**Cavia porcellus Nrbp2, Uncharacterized protein**

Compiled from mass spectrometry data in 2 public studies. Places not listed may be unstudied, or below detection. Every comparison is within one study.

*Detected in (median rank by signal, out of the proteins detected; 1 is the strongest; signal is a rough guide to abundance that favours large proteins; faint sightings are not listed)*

retina [#3600 of 6600 (1 study)]
choroid [#3900 of 6700 (1 study)]
sclera [#3900 of 6100 (1 study)]

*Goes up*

left ventricle free wall of guinea pig hearts | aortic constriction plus isoproterenol heart failure vs sham control | 1.4x (n=4)